Title: Positive-mode lipid profile of white adipose tissue from hibernating Little Brown Myotis bats (Myotis lucifugus)

Little Brown Myotis bats were caught in the wild and kept in captive hibernation at 4 °C and high humidity. They were sham-treated with phosphate-buffered saline containing Tween-20, serving as controls for bats exposed to Pseudogymnoascus destructans, the fungus that causes white-nose syndrome. White adipose tissue, the main winter fuel store, was taken from the lower back after 3, 7 or 13 weeks of hibernation, and these times were pooled. The lipids were measured with a targeted LC-MS panel in positive ion mode, which suits neutral lipids such as triacylglycerols.

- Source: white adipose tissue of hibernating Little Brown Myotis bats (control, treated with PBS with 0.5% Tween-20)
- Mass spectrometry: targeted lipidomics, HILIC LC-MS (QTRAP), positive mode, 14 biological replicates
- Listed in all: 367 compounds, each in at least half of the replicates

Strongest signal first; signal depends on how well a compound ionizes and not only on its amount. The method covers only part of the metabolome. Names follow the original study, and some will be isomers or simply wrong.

rank,metabolite
1,TG 18:0_36:2
2,TG 16:0_34:1
3,TG 18:1_32:1
4,TG 16:1_36:2
5,TG 16:0_34:2
6,TG 16:0_36:1
7,TG 18:1_34:0
8,TG 18:2_34:1
9,TG 18:0_34:1
10,TG 18:1_34:3
11,TG 18:1_32:0
12,TG 18:1_36:4
13,TG 16:1_34:1
14,TG 18:0_34:2
15,TG 18:1_32:2
16,TG 16:1_34:2
17,TG 18:2_34:2
18,TG 18:0_36:1
19,TG 16:1_36:3
20,TG 14:0_36:2
21,TG 16:1_36:1
22,TG 18:2_36:3
23,TG 16:0_32:1
24,TG 18:1_36:0
25,TG 18:2_32:1
26,TG 18:0_32:1
27,TG 16:0_34:3
28,TG 20:0_36:2
29,TG 16:0_36:4
30,TG 18:1_38:2
31,TG 18:3_36:2
32,TG 18:2_34:0
33,TG 14:0_36:3
34,TG 16:1_32:1
35,TG 14:0_34:1
36,TG 18:1_30:1
37,TG 14:0_34:2
38,TG 16:0_32:2
39,TG 16:0_34:0
40,TG 18:1_30:0
41,TG 18:3_34:1
42,TG 18:1_34:4
43,TG 16:1_36:4
44,TG 18:3_34:2
45,TG 14:0_36:1
46,TG 18:2_34:3
47,TG 18:0_34:3
48,TG 18:1_36:5
49,TG 18:0_36:4
50,TG 18:2_36:4
51,TG 16:1_32:2
52,TG 18:2_36:0
53,TG 18:3_36:3
54,TG 16:1_34:3
55,TG 18:0_32:2
56,TG 16:1_34:0
57,TG 20:0_34:1
58,TG 20:0_36:3
59,TG 20:0_34:2
60,TG 18:2_32:2
61,TG 18:3_36:1
62,TG 18:0_34:0
63,TG 20:1_36:2
64,TG 16:0_38:1
65,TG 16:1_32:0
66,TG 16:0_38:2
67,TG 18:2_38:1
68,TG 18:1_38:0
69,TG 18:1_32:3
70,TG 18:2_30:1
71,TG 18:2_30:0
72,TG 14:0_34:3
73,TG 18:1_30:2
74,TG 16:0_36:0
75,TG 18:1_38:3
76,TG 16:0_36:5
77,TG 20:4_36:2
78,TG 18:1_38:5
79,TG 14:1_36:2
80,TG 18:3_32:1
81,TG 14:0_36:4
82,TG 18:2_34:4
83,TG 18:0_38:2
84,TG 20:1_34:1
85,TG 16:1_36:0
86,TG 20:5_36:2
87,TG 20:0_32:1
88,TG 18:2_38:2
89,TG 18:1_38:6
90,TG 16:0_34:4
91,TG 16:0_32:3
92,TG 18:1_38:7
93,TG 16:1_32:3
94,TG 20:4_34:2
95,TG 18:1_38:4
96,TG 20:4_34:1
97,TG 18:3_32:2
98,TG 20:1_36:3
99,TG 20:1_34:2
100,TG 18:2_36:5
101,TG 16:1_38:2
102,TG 14:1_34:2
103,TG 14:0_34:0
104,TG 18:0_36:0
105,TG 18:3_32:0
106,TG 18:0_30:1
107,TG 18:3_34:0
108,Cholesterol
109,TG 20:1_36:1
110,TG 20:4_36:3
111,TG 20:5_34:2
112,TG 12:0_36:2
113,TG 18:1_34:5
114,TG 18:2_32:3
115,TG 20:5_34:1
116,TG 16:0_38:5
117,TG 18:2_38:8
118,TG 14:1_36:3
119,TG 12:0_36:3
120,TG 18:2_30:2
121,TG 22:5_34:1
122,TG 16:0_38:3
123,TG 18:3_30:1
124,TG 14:1_34:1
125,TG 18:0_34:4
126,TG 20:5_36:3
127,TG 14:0_34:4
128,TG 20:0_32:2
129,TG 20:4_36:1
130,TG 16:0_38:6
131,TG 18:0_32:3
132,TG 16:0_40:6
133,TG 20:4_32:1
134,TG 14:0_36:0
135,TG 18:1_32:4
136,TG 18:1_30:3
137,TG 14:0_36:5
138,TG 14:0_38:2
139,TG 14:1_34:3
140,TG 20:3_36:2
141,TG 16:1_36:7
142,TG 22:5_34:2
143,TG 20:1_32:1
144,TG 20:4_34:3
145,TG 16:0_40:1
146,TG 14:1_36:1
147,TG 18:3_30:0
148,TG 16:1_38:5
149,TG 20:4_32:2
150,TG 18:0_38:3
151,TG 18:2_38:5
152,TG 20:4_36:4
153,TG 18:3_36:0
154,TG 22:5_32:1
155,TG 22:6_34:1
156,TG 16:0_36:7
157,TG 18:2_38:3
158,TG 20:5_34:3
159,TG 20:2_36:2
160,TG 16:1_38:3
161,TG 18:0_38:5
162,TG 16:1_38:6
163,TG 18:2_38:6
164,TG 20:3_34:1
165,SM 18:1;O2/16:0
166,TG 20:3_34:2
167,TG 22:5_32:0
168,TG 12:0_36:4
169,SM 18:1;O2/22:0
170,TG 16:0_38:0
171,TG 18:3_30:2
172,TG 18:0_30:2
173,TG 20:1_36:4
174,TG 20:5_36:4
175,TG 20:5_32:2
176,TG 12:0_36:1
177,TG 20:2_34:2
178,TG 20:3_36:3
179,TG 20:1_34:3
180,TG 16:0_40:2
181,TG 18:1_34:6
182,TG 16:0_32:4
183,SM 18:1;O2/16:1
184,TG 16:0_34:5
185,TG 22:6_34:2
186,TG 22:6_32:1
187,TG 18:2_38:4
188,SM 18:1;O2/14:0
189,SM 18:1;O2/22:1
190,TG 16:1_38:4
191,TG 18:0_38:6
192,SM 18:1;O2/18:0
193,TG 16:1_40:6
194,TG 18:2_30:3
195,TG 18:0_38:4
196,TG 22:5_34:0
197,TG 14:0_38:5
198,TG 16:0_40:5
199,TG 20:4_34:0
200,TG 20:1_32:2
201,TG 22:5_34:3
202,TG 20:2_36:3
203,SM 18:1;O2/17:0
204,TG 16:0_40:7
205,TG 20:4_32:0
206,TG 20:5_32:0
207,TG 20:3_36:1
208,TG 16:0_40:8
209,TG 22:5_32:2
210,TG 18:3_38:5
211,TG 14:0_38:3
212,TG 20:1_34:0
213,TG 14:0_38:6
214,TG 22:6_32:0
215,TG 20:4_36:5
216,TG 18:2_34:6
217,TG 22:5_30:0
218,SM 18:1;O2/20:0
219,TG 20:3_32:1
220,TG 20:1_32:0
221,TG 18:0_38:7
222,TG 20:5_34:0
223,TG 20:2_36:1
224,TG 20:2_32:1
225,TG 20:4_34:4
226,TG 20:3_34:3
227,TG 20:0_32:3
228,DG 18:1_18:1
229,TG 20:3_36:4
230,TG 18:3_38:6
231,TG 22:6_34:3
232,DG 18:1_18:2
233,TG 20:3_32:2
234,TG 14:1_34:0
235,TG 16:1_40:7
236,TG 22:6_30:0
237,TG 20:4_30:1
238,TG 20:2_34:3
239,TG 14:0_38:4
240,TG 20:2_32:2
241,TG 22:6_32:2
242,TG 22:1_32:3
243,TG 18:3_38:4
244,TG 22:6_34:0
245,SM 18:1;O2/12:0
246,SM 18:1;O2/20:1
247,TG 20:4_36:0
248,TG 22:6_30:1
249,TG 20:2_36:4
250,MG 18:2
251,SM 18:1;O2/18:1
252,TG 22:1_32:4
253,SM 18:1;O2/14:1
254,TG 20:4_30:2
255,TG 20:1_30:0
256,DG 16:1_18:2
257,TG 22:4_34:1
258,DG 16:1_18:1
259,DG 16:0_18:1
260,DG 16:0_18:2
261,TG 20:4_30:0
262,TG 22:4_34:2
263,TG 20:3_34:0
264,TG 20:3_32:0
265,Cer 18:1;O2/22:0
266,TG 22:1_30:3
267,TG 20:0_32:4
268,TG 16:0_40:4
269,TG 22:4_32:1
270,TG 20:2_32:0
271,TG 20:4_28:0
272,Cer 18:1;O2/20:0
273,TG 20:2_34:0
274,DG 16:0_18:3
275,DG 14:0_18:2
276,Cer 18:1;O2/18:0
277,TG 20:3_30:1
278,TG 22:4_32:0
279,DG 16:1_18:3
280,TG 20:3_30:0
281,TG 22:4_34:3
282,SM 18:1;O2/22:2
283,DG 18:1_20:5
284,MG 18:0
285,DG 18:2_20:5
286,DG 14:0_18:1
287,TG 22:1_30:2
288,TG 22:4_34:0
289,DG 18:2_20:4
290,DG 18:1_20:4
291,MG 16:0
292,DG 16:0_22:5
293,DG 16:0_16:1
294,TG 20:2_30:0
295,DG 18:0_18:2
296,DG 18:0_18:1
297,Cer 18:1;O2/24:0
298,SM 18:1;O2/22:5
299,TG 22:4_30:0
300,DG 14:1_18:1
301,DG 15:0_18:2
302,DG 18:1_22:5
303,DG 16:0_20:5
304,DG 16:0_22:6
305,DG 14:0_22:6
306,DG 18:1_22:6
307,DG 14:0_18:3
308,DG 16:1_20:4
309,DG 18:1_20:3
310,DG 16:1_22:6
311,DG 16:0_16:0
312,DG 16:1_18:0
313,SM 18:1;O2/22:3
314,DG 16:0_20:4
315,SM 18:1;O2/20:2
316,DG 15:0_18:1
317,DG 18:2_22:6
318,DG 18:2_22:5
319,MG 16:1
320,SM 18:1;O2/20:5
321,DG 14:0_16:0
322,SM 18:1;O2/20:3
323,MG 20:4
324,DG 12:0_18:1
325,DG 18:1_20:2
326,DG 18:2_20:3
327,Cer 18:1;O2/14:0
328,Cer 18:1;O2/26:0
329,DG 18:1_20:1
330,DG 16:1_20:2
331,SM 18:1;O2/18:2
332,DG 14:0_20:0
333,DG 18:2_22:4
334,Cer 18:1;O2/18:1
335,SM 18:1;O2/22:4
336,MG 22:5
337,DG 18:1_22:4
338,DG 16:0_18:0
339,DG 20:0_20:0
340,DG 12:0_18:2
341,SM 18:1;O2/20:4
342,SM 18:1;O2/18:4
343,DG 12:0_16:0
344,SM 18:1;O2/18:3
345,CE 22:2
346,CE 18:1
347,CE 17:0
348,CE 18:2
349,CE 16:1
350,CE 22:1
351,CE 16:0
352,CE 24:0
353,CE 20:4
354,CE 18:0
355,CE 14:1
356,CE 18:3
357,CE 20:5
358,CE 22:5
359,CE 15:0
360,CE 24:1
361,CE 20:0
362,CE 22:4
363,CE 22:6
364,CE 20:3
365,CE 20:2
366,CE 20:1
367,CE 22:0

Triacylglycerols carrying 16- and 18-carbon chains fill the top of the list, as expected for a fat-storage tissue. Cholesterol, sphingomyelins, diacylglycerols, ceramides and cholesteryl esters rank well below them. Different lipid classes ionize with very different efficiency, so rankings across classes do not reflect relative amounts.